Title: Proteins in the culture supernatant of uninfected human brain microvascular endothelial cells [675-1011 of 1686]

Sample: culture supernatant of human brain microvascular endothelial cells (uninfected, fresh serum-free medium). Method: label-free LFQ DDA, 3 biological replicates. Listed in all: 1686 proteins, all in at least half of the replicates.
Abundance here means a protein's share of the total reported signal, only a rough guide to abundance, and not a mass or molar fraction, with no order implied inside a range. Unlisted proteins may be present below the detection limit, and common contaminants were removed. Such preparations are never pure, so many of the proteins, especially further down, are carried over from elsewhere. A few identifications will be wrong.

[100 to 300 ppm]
3-ketoacyl-CoA thiolase, mitochondrial (ACAA2): known location: mitochondrion; Very long-chain specific acyl-CoA dehydrogenase, mitochondrial (ACADVL): known location: mitochondrion; Acetyl-CoA acetyltransferase, mitochondrial (ACAT1): known location: mitochondrion; Low molecular weight phosphotyrosine protein phosphatase (ACP1): known location: cytoplasm; Disintegrin and metalloproteinase domain-containing protein 10 (ADAM10): known location: cell membrane and Golgi; Disintegrin and metalloproteinase domain-containing protein 9 (ADAM9): known location: cell membrane and secreted; Adenylosuccinate lyase (ADSL); Apoptosis-inducing factor 1, mitochondrial (AIFM1): known location: mitochondrion and cytoplasm; Aminoacyl tRNA synthase complex-interacting multifunctional protein 1 (AIMP1): known location: nucleus and cytoplasm; Acidic leucine-rich nuclear phosphoprotein 32 family member E (ANP32E): known location: cytoplasm and nucleus; AP-1 complex subunit beta-1 (AP1B1): known location: Golgi and cytoplasmic vesicle; AP-1 complex subunit gamma-1 (AP1G1): known location: Golgi and cytoplasmic vesicle; AP-1 complex subunit mu-1 (AP1M1): known location: Golgi and cytoplasmic vesicle; ADP-ribosylation factor 4 (ARF4): known location: Golgi and membrane; ADP-ribosylation factor-like protein 3 (ARL3): known location: Golgi and cytoplasm; Actin-related protein 2/3 complex subunit 1B (ARPC1B): known location: cytoplasm and cytoskeleton; Copper transport protein ATOX1 (ATOX1); ATP synthase F(1) complex subunit alpha, mitochondrial (ATP5F1A): known location: mitochondrion and cell membrane; cDNA FLJ16452 fis, clone BRAWH3002467, highly similar to RAB GDP DISSOCIATION INHIBITOR BETA (B3KVE3); BAG family molecular chaperone regulator 2 (BAG2); Branched-chain-amino-acid aminotransferase, mitochondrial (BCAT2): known location: mitochondrion; Bleomycin hydrolase (BLMH): known location: cytoplasm and cytoplasmic granule; Biliverdin reductase A (BLVRA): known location: cytoplasm and cytosol; eIF5-mimic protein 1 (BZW2): known location: cytoplasm; Caspase-8 (CASP8): known location: cytoplasm and nucleus; CBFB; Coiled-coil domain-containing protein 124 (CCDC124): known location: cytoplasm and cytoskeleton; CD59 glycoprotein (CD59): known location: cell membrane and secreted.
CD9 antigen (CD9): known location: cell membrane and membrane; Cyclin-dependent kinase 1 (CDK1): known location: nucleus and cytoplasm; Cytoskeleton-associated protein 5 (CKAP5): known location: cytoplasm and cytoskeleton; Cochlin (COCH): known location: secreted and extracellular space; Coatomer subunit epsilon (COPE): known location: cytoplasm and Golgi; Coatomer subunit gamma-1 (COPG1): known location: cytoplasm and Golgi; Cleavage and polyadenylation specificity factor subunit 6 (CPSF6): known location: nucleus and nucleoplasm; Crk-like protein (CRKL); Cold shock domain-containing protein E1 (CSDE1): known location: cytoplasm and stress granule; Catenin alpha-1 (CTNNA1): known location: cytoplasm and cytoskeleton; Lysosomal protective protein (CTSA): known location: lysosome; Cullin-2 (CUL2): known location: nucleus; Protein CutA (CUTA); CXXC motif containing zinc binding protein (CZIB); DAZ-associated protein 1 (DAZAP1): known location: cytoplasm and nucleus; Discoidin, CUB and LCCL domain-containing protein 2 (DCBLD2): known location: membrane; dCTP pyrophosphatase 1 (DCTPP1): known location: mitochondrion and nucleus; DCN1-like protein 1 (DCUN1D1): known location: nucleus and cytoplasm; ATP-dependent RNA helicase DDX3X (DDX3X/DDX3Y): known location: cell membrane and nucleus; Probable ATP-dependent RNA helicase DDX5 (DDX5): known location: nucleus and nucleolus; Probable ATP-dependent RNA helicase DDX6 (DDX6): known location: cytoplasm and p-body; Dihydropyrimidinase-related protein 2 (DPYSL2): known location: cytoplasm and cytosol; Desmocollin-2 (DSC2): known location: cell membrane and cell junction; Dynein light chain roadblock-type 1 (DYNLRB1/DYNLRB2): known location: cytoplasm and cytoskeleton; Enoyl-CoA hydratase, mitochondrial (ECHS1): known location: mitochondrion; Eukaryotic translation initiation factor 1A, X-chromosomal (EIF1AX/EIF1AY): known location: cytoplasm; Eukaryotic translation initiation factor 2A (EIF2A); Eukaryotic translation initiation factor 2 subunit 2 (EIF2S2): known location: cytoplasm and cytosol.
Eukaryotic translation initiation factor 3 subunit J (EIF3J): known location: cytoplasm; Eukaryotic translation initiation factor 3 subunit L (EIF3L): known location: cytoplasm; ERO1-like protein alpha (ERO1A): known location: endoplasmic reticulum and Golgi; Electron transfer flavoprotein subunit alpha, mitochondrial (ETFA): known location: mitochondrion; Protein FAM136A (FAM136A); Protein FAM50A (FAM50A): known location: nucleus; Phenylalanine--tRNA ligase beta subunit (FARSB): known location: cytoplasm; Flap endonuclease 1 (FEN1): known location: nucleus and nucleolus; Peptidyl-prolyl cis-trans isomerase FKBP2 (FKBP2): known location: endoplasmic reticulum; Glutamine--fructose-6-phosphate aminotransferase [isomerizing] 1 (GFPT1); GDP-L-fucose synthase (GFUS); Gamma-glutamylcyclotransferase (GGCT); Ganglioside GM2 activator (GM2A): known location: lysosome; N-acetylglucosamine-6-sulfatase (GNS): known location: lysosome; Eukaryotic peptide chain release factor GTP-binding subunit ERF3A (GSPT1/GSPT2); Beta-hexosaminidase subunit alpha (HEXA): known location: lysosome; 3-hydroxyisobutyryl-CoA hydrolase, mitochondrial (HIBCH): known location: mitochondrion; Heterogeneous nuclear ribonucleoprotein U-like protein 2 (HNRNPUL2): known location: nucleus; Heat shock 70 kDa protein 4L (HSPA4L): known location: cytoplasm and nucleus; Huntingtin-interacting protein K (HYPK): known location: nucleus and cytoplasm; Isoleucine--tRNA ligase, cytoplasmic (IARS1): known location: cytoplasm and cytosol; Insulin-degrading enzyme (IDE): known location: cytoplasm and cytosol; Intraflagellar transport protein 25 homolog (IFT25): known location: cell projection and cilium; Insulin-like growth factor-binding protein 3 (IGFBP3): known location: secreted and nucleus; Inositol monophosphatase 1 (IMPA1): known location: cytoplasm; Importin-9 (IPO9): known location: cytoplasm and nucleus; Isochorismatase domain-containing protein 1 (ISOC1); IST1 homolog (IST1): known location: cytoplasmic vesicle and cytoplasm.
GAPDH (K4EN11); Importin subunit alpha-1 (KPNA2): known location: cytoplasm and nucleus; Keratin, type II cytoskeletal 7 (KRT7): known location: cytoplasm; Neural cell adhesion molecule L1 (L1CAM): known location: cell membrane and cell projection; Endoribonuclease LACTB2 (LACTB2): known location: mitochondrion; Lysosome-associated membrane glycoprotein 2 (LAMP2): known location: lysosome and endosome membrane; Leucine--tRNA ligase, cytoplasmic (LARS1): known location: cytoplasm; U6 snRNA-associated Sm-like protein LSm2 (LSM2): known location: nucleus; Microtubule actin crosslinking factor 1 (MACF1); Microtubule-associated protein 1B (MAP1B): known location: cytoplasm and cytoskeleton; MARCKS-related protein (MARCKSL1): known location: cytoplasm and cytoskeleton; Matrin-3 (MATR3): known location: nucleus; Cell surface glycoprotein MUC18 (MCAM): known location: membrane; DNA replication licensing factor MCM2 (MCM2): known location: nucleus and chromosome; Malignant T-cell-amplified sequence 1 (MCTS1): known location: cytoplasm; Methionine aminopeptidase 1 (METAP1): known location: cytoplasm; Protein MIX23 (MIX23); Tyrosine-protein kinase receptor (Mprip-Ntrk1); c-Myc-binding protein (MYCBP): known location: cytoplasm and nucleus; MYG1 exonuclease (MYG1): known location: nucleus and nucleoplasm; Myosin light chain 1/3, skeletal muscle isoform (MYL1/MYL3); N-alpha-acetyltransferase 10 (NAA10): known location: cytoplasm and nucleus; NEDD8-activating enzyme E1 regulatory subunit (NAE1): known location: cell membrane; N-acetylneuraminate-9-phosphate synthase (NANS); Omega-amidase NIT2 (NIT2): known location: cytoplasm; Nucleobindin-2 (NUCB2): known location: Golgi and membrane; Bis(5'-nucleosyl)-tetraphosphatase [asymmetrical] (NUDT2); Cleavage and polyadenylation specificity factor subunit 5 (NUDT21): known location: nucleus and cytoplasm.
Polyadenylate-binding protein 2 (PABPN1): known location: nucleus and cytoplasm; Polyadenylate-binding protein-interacting protein 1 (PAIP1): known location: cytoplasm; Programmed cell death protein 10 (PDCD10): known location: cytoplasm and Golgi; Platelet-derived growth factor C (PDGFC): known location: cytoplasm and cytosol; Phosphoglucomutase-1 (PGM1): known location: cytoplasm; Phosphoacetylglucosamine mutase (PGM3); D-3-phosphoglycerate dehydrogenase (PHGDH); Procollagen-lysine,2-oxoglutarate 5-dioxygenase 1 (PLOD1): known location: rough endoplasmic reticulum membrane; DNA-directed RNA polymerases I, II, and III subunit RPABC3 (POLR2H): known location: nucleus and nucleolus; Peptidyl-prolyl cis-trans isomerase C (PPIC): known location: cytoplasm; Peptidyl-prolyl cis-trans isomerase D (PPID): known location: cytoplasm and nucleus; Peptidyl-prolyl cis-trans isomerase H (PPIH): known location: nucleus and cytoplasm; Peptidyl-prolyl cis-trans isomerase-like 1 (PPIL1): known location: nucleus; Protein phosphatase 1 regulatory subunit 14B (PPP1R14B): known location: cytoplasm; Palmitoyl-protein thioesterase 1 (PPT1): known location: lysosome and secreted; Peroxiredoxin-2 (PRDX2): known location: cytoplasm; DNA-dependent protein kinase catalytic subunit (PRKDC): known location: nucleus and nucleolus; Protein arginine N-methyltransferase 5 (PRMT5): known location: cytoplasm and nucleus; Endothelial protein C receptor (PROCR): known location: membrane; Serine protease 23 (PRSS23): known location: secreted; 26S proteasome regulatory subunit 4 (PSMC1): known location: cytoplasm and nucleus; 26S proteasome regulatory subunit 8 (PSMC5): known location: cytoplasm and nucleus; 26S proteasome non-ATPase regulatory subunit 14 (PSMD14); 26S proteasome non-ATPase regulatory subunit 3 (PSMD3); 26S proteasome non-ATPase regulatory subunit 4 (PSMD4); 26S proteasome non-ATPase regulatory subunit 5 (PSMD5); Prostaglandin reductase 1 (PTGR1): known location: cytoplasm; Poly(U)-binding-splicing factor PUF60 (PUF60): known location: nucleus.
Ras-related protein Rab-6A (RAB6A): known location: Golgi and cytoplasmic vesicle; Ran GTPase-activating protein 1 (RANGAP1): known location: cytoplasm and nucleus; Reticulocalbin-2 (RCN2): known location: endoplasmic reticulum; Transcription factor p65 (RELA): known location: nucleus and cytoplasm; Oligoribonuclease, mitochondrial (REXO2): known location: mitochondrion and cytoplasm; Replication protein A 70 kDa DNA-binding subunit (RPA1): known location: nucleus and pml body; Replication protein A 14 kDa subunit (RPA3): known location: nucleus; Large ribosomal subunit protein eL22 (RPL22): known location: cytoplasm; Large ribosomal subunit protein uL23 (RPL23A): known location: cytoplasm and nucleus; Large ribosomal subunit protein eL38 (RPL38): known location: cytoplasm; Small ribosomal subunit protein uS17 (RPS11): known location: cytoplasm and nucleus; Small ribosomal subunit protein uS11 (RPS14): known location: cytoplasm and nucleus; Small ribosomal subunit protein uS19 (RPS15): known location: cytoplasm; Small ribosomal subunit protein uS9 (RPS16): known location: cytoplasm and nucleus; Small ribosomal subunit protein uS5 (RPS2): known location: cytoplasm and nucleus; Small ribosomal subunit protein eS1 (RPS3A): known location: cytoplasm and nucleus; Small ribosomal subunit protein eS4, X isoform (RPS4X): known location: cytoplasm and nucleus; Small ribosomal subunit protein uS4 (RPS9): known location: cytoplasm and nucleus; Ribonucleoside-diphosphate reductase large subunit (RRM1): known location: cytoplasm; Ras suppressor protein 1 (RSU1); RNA-splicing ligase RtcB homolog (RTCB): known location: nucleus and cytoplasm; Protein transport protein Sec23A (SEC23A): known location: cytoplasmic vesicle and copii-coated vesicle membrane; Selenide, water dikinase 1 (SEPHS1): known location: cell membrane and nucleus; Serpin H1 (SERPINH1): known location: endoplasmic reticulum; Splicing factor 3A subunit 2 (SF3A2): known location: nucleus; Splicing factor 3B subunit 2 (SF3B2): known location: nucleus; Splicing factor 3B subunit 4 (SF3B4): known location: nucleus; Serine hydroxymethyltransferase, cytosolic (SHMT1): known location: cytoplasm.
Sedoheptulokinase (SHPK): known location: cytoplasm; Amino acid transporter heavy chain SLC3A2 (SLC3A2): known location: apical cell membrane and cell membrane; SWI/SNF complex subunit SMARCC2 (SMARCC2): known location: nucleus; U1 small nuclear ribonucleoprotein 70 kDa (SNRNP70): known location: nucleus and nucleoplasm; U1 small nuclear ribonucleoprotein C (SNRPC): known location: nucleus; Small nuclear ribonucleoprotein Sm D1 (SNRPD1): known location: cytoplasm and cytosol; Small nuclear ribonucleoprotein G (SNRPG/SNRPGP15): known location: cytoplasm and cytosol; Small nuclear ribonucleoprotein-associated protein N (SNRPN/SNRPB): known location: nucleus; Sorting nexin-2 (SNX2): known location: early endosome membrane and cell projection; Sorting nexin-3 (SNX3): known location: early endosome and cytoplasmic vesicle; Sorbitol dehydrogenase (SORD): known location: mitochondrion and cell projection; Signal recognition particle 14 kDa protein (SRP14): known location: cytoplasm; Signal transducing adapter molecule 1 (STAM): known location: cytoplasm and early endosome membrane; Activated RNA polymerase II transcriptional coactivator p15 (SUB1): known location: nucleus; Inactive C-alpha-formylglycine-generating enzyme 2 (SUMF2): known location: endoplasmic reticulum; Deoxyribonuclease TATDN1 (TATDN1): known location: nucleus; Thimet oligopeptidase (THOP1): known location: cytoplasm; Tropomodulin-3 (TMOD3): known location: cytoplasm and cytoskeleton; Transportin-1 (TNPO1): known location: cytoplasm and nucleus; Transportin-3 (TNPO3): known location: nucleus and cytoplasm; Tumor protein D52 (TPD52); Cdc42-interacting protein 4 (TRIP10): known location: cytoplasm and cytoskeleton; Pachytene checkpoint protein 2 homolog (TRIP13); CCA tRNA nucleotidyltransferase 1, mitochondrial (TRNT1): known location: mitochondrion and cytoplasm; Twinfilin-1 (TWF1): known location: cytoplasm and cytoskeleton; Twisted gastrulation protein homolog 1 (TWSG1): known location: secreted; Splicing factor U2AF 65 kDa subunit (U2AF2): known location: nucleus; NEDD8-activating enzyme E1 catalytic subunit (UBA3).
Ubiquitin-like modifier-activating enzyme 6 (UBA6); SUMO-conjugating enzyme UBC9 (UBE2I): known location: nucleus and cytoplasm; Ubiquitin-conjugating enzyme E2 K (UBE2K): known location: cytoplasm; NEDD8-conjugating enzyme Ubc12 (UBE2M); UBX domain-containing protein 1 (UBXN1): known location: cytoplasm; Ubiquitin carboxyl-terminal hydrolase isozyme L3 (UCHL3): known location: cytoplasm; Ubiquitin recognition factor in ER-associated degradation protein 1 (UFD1): known location: nucleus and cytoplasm; Ubiquitin-fold modifier 1 (UFM1): known location: nucleus and cytoplasm; Methylosome protein WDR77 (WDR77): known location: nucleus and cytoplasm; Transcriptional coactivator YAP1 (YAP1): known location: cytoplasm and nucleus; BUB3-interacting and GLEBS motif-containing protein ZNF207 (ZNF207): known location: nucleus and chromosome.

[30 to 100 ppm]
Adipose-secreted signaling protein (ADISSP): known location: secreted; Annexin A4 (ANXA4): known location: zymogen granule membrane; Adenine phosphoribosyltransferase (APRT): known location: cytoplasm; cAMP-regulated phosphoprotein 19 (ARPP19): known location: cytoplasm; 60 kDa heat shock protein, mitochondrial (B7Z532); Apoptosis regulator BAX (BAX): known location: mitochondrion and cytoplasm; Basal cell adhesion molecule (BCAM): known location: cell membrane; BH3-interacting domain death agonist (BID): known location: cytoplasm and mitochondrion; Protein BRICK1 (BRK1): known location: cytoplasm and cytoskeleton; BRO1 domain-containing protein BROX (BROX): known location: nucleus; Basigin (BSG): known location: melanosome and cell membrane; Biotinidase (BTD): known location: secreted and extracellular space; Calcium-regulated heat-stable protein 1 (CARHSP1): known location: cytoplasm and p-body; CD2-associated protein (CD2AP): known location: cytoplasm and cytoskeleton; Cyclin-dependent kinases regulatory subunit 1 (CKS1B); Clustered mitochondria protein homolog (CLUH): known location: cytoplasm and cytoplasmic granule; COP9 signalosome complex subunit 5 (COPS5): known location: cytoplasm and cytosol; Cytochrome c oxidase subunit 5A, mitochondrial (COX5A): known location: mitochondrion; Cytochrome c oxidase subunit 6B1 (COX6B1): known location: mitochondrion.
Cysteine-rich protein 2 (CRIP2); Casein kinase II subunit alpha (CSNK2A1/CSNK2A3): known location: nucleus; Cleavage stimulation factor subunit 2 (CSTF2/CSTF2T): known location: nucleus; Cathepsin B (CTSB): known location: lysosome and melanosome; Cytochrome c (CYCS): known location: mitochondrion; m7GpppX diphosphatase (DCPS): known location: cytoplasm and nucleus; Density-regulated protein (DENR): known location: cytoplasm; Uncharacterized protein DKFZp686M0430 (DKFZp686M0430); DnaJ homolog subfamily B member 6 (DNAJB6): known location: cytoplasm and perinuclear region; D-aminoacyl-tRNA deacylase 1 (DTD1): known location: nucleus and cytoplasm; Enoyl-CoA delta isomerase 1, mitochondrial (ECI1): known location: mitochondrion; Early endosome antigen 1 (EEA1): known location: cytoplasm and early endosome membrane; Eukaryotic translation initiation factor 3 subunit F (EIF3F): known location: cytoplasm; Eukaryotic translation initiation factor 3 subunit K (EIF3K): known location: nucleus and cytoplasm; Eukaryotic translation initiation factor 3 subunit M (EIF3M): known location: cytoplasm; Eukaryotic translation initiation factor 4E (EIF4E): known location: cytoplasm and p-body; Enolase-phosphatase E1 (ENOPH1): known location: cytoplasm and nucleus; FAS-associated factor 1 (FAF1): known location: nucleus; Four and a half LIM domains protein 1 (FHL1): known location: cytoplasm and nucleus.
Protein flightless-1 homolog (FLII): known location: nucleus and cytoplasm; 1,4-alpha-glucan-branching enzyme (GBE1); Glutamate--cysteine ligase regulatory subunit (GCLM); Alpha-galactosidase A (GLA): known location: lysosome; Glucosamine 6-phosphate N-acetyltransferase (GNPNAT1): known location: Golgi and endosome membrane; COP9 signalosome complex subunit 1 (GPS1): known location: cytoplasm and nucleus; Progranulin (GRN): known location: secreted and lysosome; Glutamate-rich WD repeat-containing protein 1 (GRWD1): known location: nucleus and nucleolus; General transcription factor II-I (GTF2I): known location: cytoplasm and nucleus; Histone H2A.V (H2AZ2/H2AZ1/H2AC1): known location: nucleus and chromosome; Host cell factor 1 (HCFC1): known location: cytoplasm and nucleus; Heme-binding protein 2 (HEBP2): known location: cytoplasm and mitochondrion; Hepatocyte growth factor-regulated tyrosine kinase substrate (HGS): known location: cytoplasm and early endosome membrane; Integrin beta-1 (ITGB1): known location: cell membrane and cell projection; Kinesin light chain 1 (KNS2); Lysosome-associated membrane glycoprotein 1 (LAMP1): known location: lysosome and endosome membrane; Beta-1,3-N-acetylglucosaminyltransferase lunatic fringe (LFNG): known location: Golgi; Galectin-3 (LGALS3): known location: cytoplasm and nucleus; U6 snRNA-associated Sm-like protein LSm3 (LSM3): known location: nucleus.
Protein LZIC (LZIC); Mitotic spindle assembly checkpoint protein MAD2A (MAD2L1): known location: nucleus and chromosome; Methionine--tRNA ligase, cytoplasmic (MARS1): known location: cytoplasm and cytosol; Muscleblind-like protein 1 (MBNL1/MBNL2): known location: nucleus and cytoplasm; NADP-dependent malic enzyme (ME1): known location: cytoplasm; NAD-dependent malic enzyme, mitochondrial (ME2): known location: mitochondrion; LRP chaperone MESD (MESD): known location: endoplasmic reticulum; N-alpha-acetyltransferase 15, NatA auxiliary subunit (NAA15): known location: cytoplasm and nucleus; N-alpha-acetyltransferase 50 (NAA50): known location: cytoplasm and nucleus; Alpha-soluble NSF attachment protein (NAPA): known location: cell membrane; Nuclear cap-binding protein subunit 1 (NCBP1): known location: nucleus and cytoplasm; Ubiquitin-like protein NEDD8 (NEDD8): known location: nucleus; Neudesin (NENF): known location: secreted and extracellular space; Nuclear ubiquitous casein and cyclin-dependent kinase substrate 1 (NUCKS1): known location: nucleus and chromosome; NudC domain-containing protein 1 (NUDCD1): known location: cytoplasm and nucleus; Nucleoredoxin (NXN): known location: cytoplasm and cytosol; Polyadenylate-binding protein 4 (PABPC4): known location: cytoplasm; Protein PBDC1 (PBDC1); Pyridoxal kinase (PDXK): known location: cytoplasm and cytosol.
Prefoldin subunit 4 (PFDN4): known location: nucleus and cytoplasm; Peptidyl-prolyl cis-trans isomerase NIMA-interacting 1 (PIN1): known location: nucleus and cytoplasm; Phosphatidylinositol transfer protein alpha isoform (PITPNA): known location: cytoplasm and nucleus; 1-phosphatidylinositol 4,5-bisphosphate phosphodiesterase beta-3 (PLCB3): known location: cytoplasm and membrane; Protein phosphatase 1 regulatory subunit 7 (PPP1R7): known location: nucleus; Serine/threonine-protein phosphatase 4 regulatory subunit 2 (PPP4R2): known location: cytoplasm and cytoskeleton; 26S proteasome non-ATPase regulatory subunit 7 (PSMD7); 26S proteasome non-ATPase regulatory subunit 8 (PSMD8); Paraspeckle component 1 (PSPC1): known location: nucleus and nucleolus; Glutaminyl-peptide cyclotransferase (QPCT): known location: secreted; Ras-related protein Rab-14 (RAB14): known location: recycling endosome and early endosome membrane; Ras-related protein Rab-1A (RAB1A): known location: Golgi and endoplasmic reticulum; Ras-related protein Rab-5C (RAB5C): known location: cell membrane and early endosome membrane; RNA-binding protein Raly (RALY): known location: nucleus; Ras-related protein Rap-1b (RAP1B/RAP1BL): known location: cell membrane and cytoplasm; Histone-binding protein RBBP7 (RBBP7): known location: nucleus; E3 ubiquitin-protein ligase RBX1 (RBX1): known location: cytoplasm and nucleus; Replication protein A 32 kDa subunit (RPA2): known location: nucleus and pml body; Ribulose-phosphate 3-epimerase (RPE/RPEL1).
Large ribosomal subunit protein eL19 (RPL19): known location: cytoplasm; Large ribosomal subunit protein uL14 (RPL23): known location: cytoplasm; Small ribosomal subunit protein uS8 (RPS15A): known location: cytoplasm and nucleus; Small ribosomal subunit protein eS25 (RPS25): known location: cytoplasm; Small ribosomal subunit protein eS27 (RPS27): known location: cytoplasm and nucleus; Small ribosomal subunit protein eS6 (RPS6): known location: cytoplasm and nucleus; RWD domain-containing protein 1 (RWDD1); Syntenin-1 (SDCBP): known location: cell junction and focal adhesion; Semaphorin-4B (SEMA4B): known location: membrane; Splicing factor 3B subunit 5 (SF3B5): known location: nucleus; Small glutamine-rich tetratricopeptide repeat-containing protein alpha (SGTA): known location: cytoplasm and nucleus; Spermine synthase (SMS); U2 small nuclear ribonucleoprotein A' (SNRPA1): known location: nucleus; Small nuclear ribonucleoprotein F (SNRPF): known location: cytoplasm and cytosol; Sorting nexin-6 (SNX6): known location: early endosome and early endosome membrane; Sperm-associated antigen 7 (SPAG7): known location: nucleus; Steroid receptor RNA activator 1 (SRA1): known location: nucleus and cytoplasm; Switch-associated protein 70 (SWAP70): known location: cytoplasm and cell membrane; Transcription elongation regulator 1 (TCERG1): known location: nucleus.
Transferrin receptor protein 1 (TFRC): known location: cell membrane and melanosome; Mitochondrial import inner membrane translocase subunit Tim13 (TIMM13): known location: mitochondrion; Triokinase/FMN cyclase (TKFC); Tropomyosin 1 (TPM1); Tripeptidyl-peptidase 2 (TPP2): known location: cytoplasm and nucleus; Targeting protein for Xklp2 (TPX2): known location: nucleus and cytoplasm; Multifunctional methyltransferase subunit TRM112-like protein (TRMT112): known location: nucleus and nucleoplasm; Translin-associated protein X (TSNAX): known location: cytoplasm and perinuclear region; Tubulin--tyrosine ligase-like protein 12 (TTLL12): known location: cytoplasm and midbody; Tubulin beta-4A chain (TUBB4A): known location: cytoplasm and cytoskeleton; Alpha-taxilin (TXLNA); Ubiquitin-associated protein 2-like (UBAP2L): known location: nucleus and chromosome; Ubiquitin carboxyl-terminal hydrolase isozyme L5 (UCHL5): known location: cytoplasm and nucleus; Vacuolar protein sorting-associated protein VTA1 homolog (VTA1): known location: cytoplasm and endosome membrane; Serine/threonine-protein kinase WNK1 (WNK1): known location: cytoplasm and nucleus; 5'-3' exoribonuclease 2 (XRN2): known location: nucleus and nucleolus.